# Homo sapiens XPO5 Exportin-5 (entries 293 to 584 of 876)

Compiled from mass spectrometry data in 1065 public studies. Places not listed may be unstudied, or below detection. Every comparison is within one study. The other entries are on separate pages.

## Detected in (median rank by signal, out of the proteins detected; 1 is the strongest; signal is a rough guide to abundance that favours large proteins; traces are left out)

- MAST109 cells — #1700 of 8700 (1 study)
- hCMEC/D3 cells — #1400 of 5500 (2 studies, 940 to 1800)
- DU145 cells — #1500 of 6200 (2 studies, 1200 to 1700)
- cortical organoids — #1300 of 4900 (4 studies, 1000 to 1500)
- LNCaP-abl cells — #800 of 1900 (1 study)
- OMM2.5 cells — #1100 of 3400 (1 study)
- OVCAR-8 cells — #1400 of 6000 (3 studies, 750 to 1900)
- WPMY-1 cells — #1000 of 3100 (1 study)
- NCI-H1975 cells — #1400 of 5500 (2 studies, 1200 to 1500)
- medulloblastoma tumor — #1700 of 8300 (1 study)
- neural stem cells — #1700 of 8400 (2 studies, 1600 to 1800)
- A549 cells — #1500 of 6300 (26 studies, middle half 1300 to 2100)
- MelJuSo cells — #1300 of 5000 (2 studies)
- A549-ACE2 cells (Homo sapiens with Severe acute respiratory syndrome coronavirus 2) — #1400 of 5700 (3 studies, 660 to 2700)
- neuroblastoma cells — #980 of 2700 (2 studies, 920 to 1000)
- SQ20B cells — #1100 of 3200 (1 study)
- WM239A cells — #1600 of 7200 (1 study)
- PC-3 cells — #1500 of 5800 (10 studies, middle half 1000 to 2000)
- AsPC-1 cells — #1400 of 5300 (2 studies, 1300 to 1500)
- tonsil — #1400 of 5000 (1 study)
- trophoblast stem cells — #1400 of 5200 (2 studies, 1200 to 1600)
- A1847 cells — #1300 of 4400 (1 study)
- blastocyst — #1500 of 5800 (1 study)
- midbrain organoids — #1500 of 6300 (1 study)
- SK-MEL-239 cells — #1300 of 4700 (1 study)
- N/TERT keratinocytes — #1300 of 4700 (1 study)
- iPSC-derived myoblasts — #1500 of 5700 (1 study)
- 451Lu cells — #1200 of 4000 (1 study)
- breast — #1500 of 5900 (1 study)
- EGI-1 cells — #1500 of 5800 (1 study)
- Huh7 cells (Homo sapiens with Severe acute respiratory syndrome coronavirus 2) — #1500 of 5900 (2 studies, 900 to 2100)
- H460 cells — #1400 of 4800 (2 studies, 670 to 2000)
- SW1463 cells — #1800 of 8600 (1 study)
- epithelial cells — #1100 of 2900 (1 study)
- UMRC-2 cells — #970 of 2400 (1 study)
- CHLA-266 cells — #1000 of 2700 (1 study)
- OE33 cells — #1400 of 4600 (2 studies, 710 to 2000)
- glioma stem cells — #1700 of 7000 (3 studies, 1600 to 1800)
- Huh-7 Lunet cells — #1000 of 2700 (1 study)
- cerebral organoids — #1400 of 5100 (8 studies, middle half 1100 to 1900)
- liver sinusoidal endothelial cells — #1700 of 6800 (1 study)
- DKFZ-BT66 cells — #1500 of 5700 (1 study)
- glioblastoma cells — #1600 of 6400 (5 studies, 580 to 3300)
- LS174T cells — #1600 of 6000 (1 study)
- pluripotent stem cell-derived neurons — #1300 of 4100 (1 study)
- MOLT-16 cells — #1200 of 3400 (1 study)
- SK-N-SH cells (Homo sapiens with Severe acute respiratory syndrome coronavirus 2) — #1400 of 4600 (1 study)
- ERα-CALUX cells — #1400 of 4700 (1 study)
- C1R cells — #970 of 2200 (1 study)
- bone marrow mesenchymal stem cells — #1500 of 5500 (2 studies, 930 to 2100)
- HPAC cells — #1600 of 6100 (1 study)
- HSB-2 cells — #1200 of 3300 (1 study)
- SK-MEL-147 cells — #1900 of 8000 (1 study)
- telencephalic organoids — #1600 of 5900 (1 study)
- MD55A3 cells — #1800 of 7700 (1 study)
- iPSC-derived cardiomyocytes — #1600 of 6200 (5 studies, 1200 to 3400)
- BT-20 cells — #1600 of 6000 (2 studies, 970 to 2300)
- HCT-15 cells — #1500 of 5400 (1 study)
- retinal pigment epithelium — #1800 of 7100 (1 study)
- HMC3 cells — #1900 of 8100 (2 studies, 800 to 3000)
- hTERT RPE-1 cells — #1800 of 7100 (3 studies, 780 to 2800)
- HFFF-TERT fibroblasts (Homo sapiens with human cytomegalovirus) — #1600 of 5800 (1 study)
- T47D cells — #1400 of 4200 (8 studies, middle half 960 to 1700)
- HT-29 cells — #1800 of 7100 (6 studies, 850 to 2400)
- DKFZ-BT40 cells — #1600 of 5600 (1 study)
- PSN1 cells — #2000 of 8900 (1 study)
- MV4-11 cells — #1700 of 6300 (6 studies, 1100 to 2500)
- SEM cells — #1900 of 8100 (1 study)
- kidney tubular epithelial cells — #2100 of 9200 (1 study)
- iPSC-derived podocytes — #1300 of 3400 (1 study)
- A549-ACE2 cells — #1600 of 5700 (3 studies, 660 to 2600)
- SiHa cells (Homo sapiens with Human papillomavirus type 16) — #1400 of 3900 (1 study)
- KMS-34 cells — #1500 of 4700 (1 study)
- NLF cells — #1300 of 3600 (1 study)
- iPSC-derived cardioids — #1500 of 4600 (1 study)
- PC-3 and PC-3M cells — #1100 of 2600 (1 study)
- SUP-T1 cells — #1100 of 2700 (2 studies, 780 to 1500)
- ECRF24 cells — #1300 of 3300 (1 study)
- iPSC-derived cortical neurons — #1700 of 5500 (2 studies, 1600 to 1700)
- Hs 578T cells — #1700 of 5600 (2 studies, 1500 to 1800)
- AGS cells — #1600 of 5300 (3 studies, 1600 to 1700)
- MCF10A cells — #1700 of 5600 (9 studies, middle half 1200 to 1800)
- MO3.13 cells — #1000 of 2000 (3 studies, 630 to 1200)
- Ishikawa cells — #1700 of 5400 (2 studies, 1600 to 1800)
- HUVEC — #1800 of 6500 (5 studies, 1400 to 2900)
- BEAS-2B cells — #1600 of 5200 (2 studies, 1600 to 1700)
- H292 cells — #930 of 1700 (1 study)
- SW48 cells — #1300 of 3400 (1 study)
- mesenchymal stem cells — #1900 of 6900 (2 studies, 1100 to 2800)
- MEG-01 cells — #2000 of 7300 (2 studies, 1600 to 2300)
- MNT-1 cells — #1800 of 5800 (2 studies, 1200 to 2300)
- AC16 cells (Homo sapiens with Severe acute respiratory syndrome coronavirus 2) — #1500 of 4400 (1 study)
- C3A cells — #1400 of 3400 (1 study)
- OVCAR-3 cells — #2200 of 8700 (2 studies, 1300 to 3000)
- CD34+ bone marrow cells — #1500 of 4100 (1 study)
- peripheral blood leukemia cells — #1800 of 5600 (3 studies, 1300 to 1900)
- peripheral blood leukocytes — #1500 of 4100 (1 study)
- umbilical vein endothelial cells — #1800 of 5600 (4 studies, 960 to 3300)
- iPSC-derived midbrain progenitor cells — #1900 of 6700 (1 study)
- iPSC-derived retinal pigment epithelium — #2100 of 7600 (1 study)
- ARPE-19 cells — #1900 of 6600 (2 studies, 1900 to 2000)
- T cells — #1500 of 3900 (6 studies, 680 to 2300)
- OMM2.3 cells — #1400 of 3300 (1 study)
- diffuse intrinsic pontine glioma cells — #1200 of 2600 (1 study)
- Ramos cells — #1600 of 4500 (5 studies, 1200 to 2400)
- THP-1 macrophages — #1700 of 4900 (7 studies, 840 to 3200)
- low-density neutrophils — #1400 of 3200 (1 study)
- RPE1 cells — #1700 of 4600 (3 studies, 1700 to 1900)
- BJ-5ta cells — #2000 of 6400 (1 study)
- hematopoietic stem cells — #1500 of 3500 (1 study)
- double-positive cells — #1900 of 5800 (1 study)
- MFM223 and MDA-MB-231 cells — #2100 of 6900 (1 study)
- MKN cells — #1200 of 2200 (1 study)
- thymus — #1400 of 3100 (1 study)
- CD34+ hematopoietic stem/progenitor cells — #2100 of 7000 (1 study)
- AML blasts — #1900 of 5800 (2 studies, 1600 to 2300)
- PANC-1 and stellate cell co-culture — #1100 of 2000 (1 study)
- dermal lymphatic endothelial cells — #1700 of 4600 (1 study)
- 786-O cells — #1000 of 1600 (1 study)
- HK-2 cells (Homo sapiens with Severe acute respiratory syndrome coronavirus 2) — #1700 of 4300 (1 study)
- H1944 cells — #1300 of 2700 (1 study)
- keratinocytes — #1700 of 4200 (4 studies, 1200 to 3100)
- cancer cell lines — #2200 of 6900 (2 studies, 490 to 3800)
- pancreatic neuroendocrine neoplasm — #2200 of 7000 (1 study)
- ACHN cells — #1500 of 3400 (1 study)
- HBEC3-KT cells — #1800 of 4600 (1 study)
- neurons — #2000 of 5800 (1 study)
- 22Rv1 cells — #1900 of 5100 (8 studies, middle half 1200 to 2900)
- peripheral blood AML blasts — #2000 of 5500 (1 study)
- HFE cells — #1100 of 1700 (1 study)
- HPDE cells — #1300 of 2500 (1 study)
- WM-266-4 cells — #1300 of 2500 (1 study)
- LGG275 astrocytoma cells — #1900 of 5300 (1 study)
- luminal progenitor cells — #2100 of 5800 (1 study)
- brainstem organoids — #1500 of 3000 (1 study)
- pancreatic duct-like organoids — #1900 of 5200 (2 studies, 1900 to 2000)
- MRC-5 cells (Homo sapiens with Simian adenovirus Y25 with Severe acute respiratory syndrome coronavirus 2) — #2100 of 5900 (1 study)
- PL45 cells — #1300 of 2500 (1 study)
- activated CD4+ T cells — #1600 of 3400 (1 study)
- MRC-5 cells — #1900 of 4700 (2 studies, 1300 to 2400)
- SUIT-2.028 cells — #1100 of 1700 (1 study)
- podocytes — #1400 of 2700 (2 studies, 1200 to 1700)
- Caki-1 cells — #1400 of 2800 (2 studies, 1400 to 1500)
- LPS141 cells — #2200 of 6600 (1 study)
- Huh7 xenograft tumor (Homo sapiens with Mus musculus) — #1800 of 4400 (1 study)
- LX-2 cells — #2300 of 7300 (2 studies, 2000 to 2700)
- RCC4 cells — #2200 of 6300 (1 study)
- prostate cancer cells — #2500 of 8400 (2 studies, 2100 to 2900)
- teratoma — #1600 of 3400 (1 study)
- ES-2 cells — #1900 of 4800 (1 study)
- organotypic epidermis — #2300 of 6700 (1 study)
- JHOC-5 cells — #2300 of 6900 (2 studies, 2200 to 2400)
- OKF6/TERT1 cells — #1800 of 4100 (1 study)
- BJ fibroblasts — #1400 of 2500 (1 study)
- CaOV3 cells — #2000 of 5000 (1 study)
- colon organoids — #2100 of 5400 (2 studies, 1200 to 3000)
- patient-derived glioblastoma cells — #1800 of 4100 (1 study)
- endometrium — #1800 of 4000 (1 study)
- ovarian carcinoma — #1900 of 4400 (1 study)
- SUIT-2 cells — #1400 of 2300 (2 studies, 1200 to 1500)
- EA.hy926 cells — #2500 of 7900 (2 studies, 2000 to 3000)
- AML cells — #2200 of 5800 (4 studies, 360 to 3900)
- MM.1S cells — #2100 of 5600 (8 studies, middle half 1800 to 2600)
- NUGC cells — #1400 of 2200 (1 study)
- bone marrow mesenchymal stromal cells — #2200 of 5800 (1 study)
- Caki-2 cells — #1600 of 3300 (1 study)
- U-87 MG cells — #2600 of 7900 (2 studies, 2000 to 3100)
- HCC1937 cells — #1800 of 4100 (1 study)
- BeWo b30 cells — #1800 of 4000 (1 study)
- brain endothelial cells — #2700 of 8500 (1 study)
- internal thoracic artery endothelial cells — #1600 of 3000 (1 study)
- SNU-387 cells — #2400 of 6300 (2 studies, 1500 to 3200)
- mobilized peripheral blood CD34+ cells — #2700 of 8300 (1 study)
- cancer-associated fibroblasts — #2400 of 6700 (2 studies, 1600 to 3300)
- cortical neurons — #1400 of 2200 (1 study)
- LN-18 cells — #1400 of 2300 (1 study)
- chronic lymphocytic leukemia cells — #1800 of 3800 (3 studies, 1800 to 2700)
- CD4+CCR6+ T cells — #2100 of 5000 (1 study)
- intrahepatic cholangiocarcinoma cell lines — #1600 of 2700 (1 study)
- SF188 cells — #1600 of 2800 (1 study)
- H226 cells — #1700 of 3100 (1 study)
- MDA-MB-415 cells — #1900 of 4000 (1 study)
- IGROV1 cells — #2200 of 5200 (1 study)
- NBL-S cells — #1900 of 3900 (1 study)
- skin tumor — #2500 of 6500 (1 study)
- CD4+ CAR-T cells — #2200 of 5100 (1 study)
- OVSAHO cells — #2200 of 5000 (1 study)
- CD4+ T cells — #2700 of 7700 (2 studies, 2500 to 3000)
- skeletal muscle fibers — #1500 of 2400 (1 study)
- HPNE cells — #2200 of 4900 (1 study)
- brain microvascular endothelial cells — #2200 of 4900 (5 studies, 1300 to 2300)
- aortic endothelial cells — #2900 of 8600 (1 study)
- Hs 766T cells — #1500 of 2400 (2 studies, 1300 to 1700)
- KM12 cells — #2300 of 5500 (2 studies, 1700 to 2900)
- induced hepatocytes — #2400 of 5900 (1 study)
- naive T cells — #2300 of 5400 (1 study)
- A549 cells (Homo sapiens with Severe acute respiratory syndrome coronavirus 2) — #2000 of 4100 (4 studies, 1500 to 2200)
- kidney endothelial cells — #2900 of 8500 (1 study)
- hepatic stellate cells — #2600 of 6400 (1 study)
- lung endothelial cells — #3000 of 8500 (1 study)
- leukemic stem/progenitor cells — #2900 of 7800 (1 study)
- pleura — #2400 of 5500 (1 study)
- VL-17A cells — #2500 of 6100 (1 study)
- HGEK-16 gingival keratinocytes — #1800 of 3100 (1 study)
- stem cell-derived cardiomyocyte aggregates — #2000 of 4000 (1 study)
- anterior lens capsule — #2400 of 5500 (1 study)
- SCC-25 cells — #1900 of 3300 (1 study)
- urinary bladder — #2200 of 4600 (1 study)
- endothelial colony forming cells — #3000 of 8300 (1 study)
- SK-N-SH cells (Homo sapiens with Japanese encephalitis virus) — #1900 of 3200 (1 study)
- induced regulatory T cells — #1900 of 3500 (1 study)
- ventricular zone — #1700 of 2600 (1 study)
- frontal lobe — #1800 of 3000 (1 study)
- SK-N-SH cells (Homo sapiens with West Nile virus) — #1900 of 3200 (1 study)
- NIH:OVCAR-3 cells — #2300 of 4900 (1 study)
- CD8+ CAR-T cells — #2700 of 6400 (1 study)
- RH36 cells — #2200 of 4300 (1 study)
- cardiac organoids — #2400 of 5200 (2 studies, 2400 to 2500)
- IMR-90 cells — #2900 of 7500 (1 study)
- lung tumor — #2300 of 4700 (3 studies, 2200 to 3700)
- breast tumor — #2500 of 5400 (2 studies, 2300 to 2600)
- HGEK-16 gingival keratinocytes (Homo sapiens with Aggregatibacter actinomycetemcomitans) — #1900 of 3300 (1 study)
- AMO-1 cells — #2400 of 5300 (1 study)
- coronary artery endothelial cells — #2100 of 3900 (2 studies, 1900 to 2300)
- lung — #2900 of 7300 (4 studies, 1600 to 3800)
- cortical plate — #1700 of 2600 (1 study)
- SK-N-SH cells — #2000 of 3300 (1 study)
- iPSC-derived endothelial cells — #2800 of 6700 (1 study)
- limbal epithelial stem cells — #2200 of 4100 (1 study)
- HGEK-16 gingival keratinocytes (Homo sapiens with Aggregatibacter aphrophilus) — #2000 of 3300 (1 study)
- NCI-H1650 cells — #2000 of 3300 (1 study)
- colorectal tumor — #2700 of 6100 (3 studies, 2200 to 3900)
- memory T cells — #2600 of 5500 (1 study)
- stem cell-derived islets — #2400 of 4700 (1 study)
- skin — #2500 of 5000 (4 studies, 1800 to 3200)
- iPSC-derived dopaminergic neurons — #3300 of 8800 (1 study)
- brain organoids (Homo sapiens with Oropouche virus) — #2500 of 5200 (1 study)
- A549-ACE2 cells (Homo sapiens with Severe acute respiratory syndrome-related coronavirus) — #2700 of 5700 (1 study)
- synovial fibroblasts — #2700 of 6000 (1 study)
- pancreatic tumor — #3200 of 8200 (2 studies, 2800 to 3600)
- HFFF2 cells — #2900 of 6700 (1 study)
- HMEC-1 cells — #2000 of 3300 (1 study)
- HFF-1 cells (Homo sapiens with Human betaherpesvirus 5) — #2500 of 5100 (1 study)
- HGEK-16 gingival keratinocytes (Homo sapiens with Aggregatibacter aphrophilus with Aggregatibacter actinomycetemcomitans) — #2000 of 3300 (1 study)
- KURAMOCHI cells — #2500 of 5100 (1 study)
- HFF-1 cells — #2600 of 5400 (3 studies, 2400 to 2800)
- HK-2 cells — #2400 of 4600 (2 studies, 2100 to 2800)
- skin fibroblasts — #2400 of 4500 (5 studies, 140 to 2800)
- head and neck squamous cell carcinoma tumor — #3500 of 9200 (1 study)
- lung microvascular endothelial cells — #2400 of 4600 (1 study)
- pancreas — #2700 of 5500 (2 studies, 2600 to 2800)
- RPTEC/TERT1 cells — #2300 of 4000 (1 study)
- cardiac endothelial cells — #3400 of 8400 (1 study)
- iPSC-derived microglia — #3000 of 6700 (2 studies, 2700 to 3400)
- dermal fibroblasts — #2800 of 5800 (5 studies, 220 to 4100)
- EBC-1 cells — #3100 of 7100 (1 study)
- dental pulp stem cells — #2500 of 4400 (1 study)
- iPSC-derived astrocytes — #3100 of 6900 (3 studies, 2600 to 3700)
- colon — #2800 of 5600 (2 studies, 2600 to 2900)
- synovial membrane — #3100 of 7000 (1 study)
- intracellular in epithelial cells (Pseudomonas aeruginosa with Homo sapiens) — #2500 of 4200 (1 study)
- liver endothelial cells — #3500 of 8400 (1 study)
- blood outgrowth endothelial cells — #3500 of 8300 (1 study)
- patient-derived tumoroids — #3100 of 6600 (1 study)
- peripheral blood mononuclear cells — #3000 of 5900 (3 studies, 1200 to 3000)
- low-grade serous ovarian carcinoma cell lines — #2800 of 5500 (1 study)
- SK-OV-3 cells — #2700 of 4800 (3 studies, 1800 to 3300)
- jejunal enteroids — #3200 of 6700 (1 study)
- lung adenocarcinoma cells — #3300 of 7100 (2 studies, 1100 to 5400)
- liver metastasis — #3300 of 7000 (1 study)
- mature monocyte-derived dendritic cells (Homo sapiens with human herpesvirus 2) — #2400 of 3800 (1 study)
- iPSC-derived macrophages — #3800 of 9100 (1 study)
- OV231 cells — #3400 of 7200 (1 study)
- skin-derived mast cells — #2500 of 4100 (1 study)
- cholangiocytes — #3500 of 7500 (1 study)
- prostate cancer organoids — #3400 of 7100 (1 study)
- granulosa cells — #2900 of 5200 (2 studies, 2200 to 3700)
- blood — #2400 of 3400 (1 study)
- cultured adipocytes — #3200 of 6000 (1 study)
- myocardium — #3200 of 6000 (1 study)
- monocyte-derived mature dendritic cells (Homo sapiens with Human alphaherpesvirus 2) — #2600 of 3900 (1 study)
- KGN cells — #2600 of 4100 (3 studies, 2000 to 2800)
- skin organoid epidermis — #3500 of 7100 (1 study)
- mature monocyte-derived dendritic cells — #2600 of 3800 (1 study)
- germinal vesicle oocytes — #3200 of 6000 (1 study)
- monocyte-derived mature dendritic cells — #2600 of 3900 (1 study)
- enteroids — #3400 of 6300 (1 study)
- kidney tubulointerstitium — #3500 of 6800 (1 study)
- exocrine pancreas parenchyma — #3300 of 5900 (1 study)
- H441 cells — #3800 of 7700 (2 studies, 3400 to 4200)
- liver — #3800 of 7500 (2 studies, 3500 to 4000)
- aortic smooth muscle cells — #3200 of 5300 (1 study)